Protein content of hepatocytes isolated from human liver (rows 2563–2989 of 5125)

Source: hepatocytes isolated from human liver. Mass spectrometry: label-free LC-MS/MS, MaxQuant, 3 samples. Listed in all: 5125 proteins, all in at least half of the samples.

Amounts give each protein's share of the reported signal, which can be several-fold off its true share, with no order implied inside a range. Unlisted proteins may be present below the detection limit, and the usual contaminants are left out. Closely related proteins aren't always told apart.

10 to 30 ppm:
AAAS; ACSL4; AIFM2; ALKBH7; AMPD2; ANKFY1; ANP32B; APOL3; APOO; ARFGAP2; ARVCF; BSDC1; BST2; BTD; BTF3; BZW2; CAMSAP3; CARS1; CD99; CELF1; CERS4; CHPT1; CIAO1.
CLTCL1; CMTM6; CMTM8; CPA1; CREB3L3; CRKL; CSTF1; CUL4A; CUL4B; DAP3; DAZAP1; DDO; DHRS13; DHX29; DMAC2L; DNAJB12; DNAJC1; DOLPP1; DPP9; DST; EDEM3; EEF1E1; EHD1.
EHD4; EIF2B1; EIF2B5; EIF4E2; ELOVL2; EMC10; ERGIC2; FCSK; FKBP1A; FN3KRP; GAK; GALK2; GFER; GIGYF2; GLUD2; GNAS; GNG12; GNL3; GOLGA3; GOLPH3; GPS1; Uncharacterized protein (H0YL77); HAX1.
HCCS; HGS; HINT3; HNF4A; HSPA13; HTATSF1; IK; IPO7; KPNA6; LARP4; MAN2C1; MAP2K2; MIPEP; MOCS1; MPV17; MRPL14; MRPL15; MRPL48; MRPS15; MRPS22; MTM1; MTO1; MVD.
NDUFS6; NFU1; NPTN; NT5E; NTPCR; NUDT16; NUDT19; NUMB; NUP62; OCLN; OPA3; P3H1; PBRM1; PCYT1A; PERP; PEX2; PGLYRP2; PI4K2A; PIR; PLIN3; PLIN5; PLPP6; POLR2H.
PPFIBP1; PPP2R5D; PPP6C; PRG4; QKI; RAB3GAP1; RABL3; RAD21; RAD23A; RBBP9; RBM27; RBX1; RDH13; RECQL; REEP3; RHOC; RPS6KA3; RRS1; SCPEP1; SELENOT; SERINC1; SERPINF1; SERPINF2.
SLC30A10; SLC35B2; SLC35F6; SMPD1; SNAP29; SNRNP40; SNRPB2; SNTB2; SNX2; SRSF5; SSH3; ST3GAL6; STS; STX12; STXBP3; SUMO1; SUPT16H; TCAF1; TIMM9; TMEM106B; TMEM254; TMLHE; TOE1.
TRAM2; TRIP12; TTC7B; TXNL1; UBE2I; UPF2; UQCR11; VPS51; VTI1B; WASHC4; WBP11; WWOX; XPO7; YIPF4; ZYX.

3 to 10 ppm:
ABCA8; ABHD11; AHSA1; AKT2; ALG1; ALG13; ANGPTL3; AP3M1; APOB; ASCC1; ATP6V0D1; B3GAT3; BAG2; BIN1; BLMH; C1RL; CAB39; CACYBP; CARM1; CBX3; CCDC124; CD276; CD2AP; CD47; CDK5RAP2; CDNF; CDV3.
CES3; CHMP5; CHMP6; CLDN3; CMC2; CNBP; COG4; COPS2; COPS3; COPS4; COQ8B; CSNK1D; CSNK2B; CSTF2T; CTNNBL1; CUL3; DAGLB; DCTN3; DIAPH2; DMAC1; DNAJC10; DOCK4; DOCK7; DYM; DYNC1LI2; EBPL; ECE1.
ECSIT; EFR3A; EIF1; EIF2AK2; EIF2B2; EIF2B3; EMC4; EPB41L5; EPM2A; ERBIN; EXOSC4; EXOSC6; FABP5; FAM107B; FARS2; FILIP1; FITM1; FITM2; FOXRED1; FRK; GAPVD1; GDI1; GEMIN5; GGCT; GGT7; GMPR2; GNAI1.
GNAQ; GPAA1; GSTM3; DnaJ homolog subfamily C member 14 (H0YHG0); H1-1; HDGFL2; HDHD2; HECTD1; HECTD3; HEPACAM; HGH1; HGSNAT; HMGCR; HOOK2; IDH3G; INPP5K; INTS3; IPO4; IQSEC1; ITCH; KIF1C; KLC4; LAMTOR2; LCLAT1; LGMN; LIME1; LSM14A.
MAPK1; MASP2; MBOAT7; MCTS1; MCU; MCUR1; METAP2; MFAP1; MLX; MLXIPL; MRE11; MRPL13; MRPL18; MRPL3; MRPS2; MRPS31; MRPS35; MRPS5; MRTO4; MTPN; NAGK; NAP1L4; NASP; NDUFAF2; NDUFAF7; NEK9; NMI.
NOC3L; NOLC1; NOMO2; NT5C; NUCKS1; NUP188; NXF1; OGT; OSGEPL1; PARD3; PARP14; PARS2; PDCD6; PDK2; PDS5A; PDS5B; PES1; PHYKPL; PIGS; PIGT; PIK3C2A; PKP1; PLA2G2A; PLAA; PPFIBP2; PPIP5K2; PRAF2.
PREP; PRPF31; PSMB9; PSMD10; PSME3; PSPH; PTDSS2; PTRHD1; PVR; RABGGTA; RANBP1; RAP2C; RBM4; RETREG2; RNPS1; RO60; RPL7L1; RTKN; SARAF; SCFD2; SEPSECS; SEPTIN10; SERPINA11; SF3B4; SF3B6; SKIC2; SLC25A25.
SLC25A44; SLC27A1; SLC30A5; SLC35B1; SLC43A3; SLC47A1; SLC6A12; SLC9B2; SMARCA5; SMPD4; SNAPIN; SNRPG/SNRPGP15; SNX17; SNX18; SON; SOWAHC; SPTLC1; SRCIN1; SRD5A3; STX18; STX8; SUGCT; SUGT1; SUPT6H; TAPBPL; TBC1D24; TBCD.
TCOF1; TEX10; THOP1; TIMM17B; TM4SF4; TMEM143; TMEM176A; TMEM41B; TMEM43; TMEM63B; TNPO3; TOMM40L; TPRN; TRA2A; TRIM56; TRMT112; TSPAN9; TTPAL; TUT4; UBE2V1; UBXN8; UCHL3; UFD1; UQCC2; USP14; VIPAS39; VMA21.
VPS25; VPS26B; VPS36; WDR43; WDR91; YIF1B; YTHDC2; ZW10.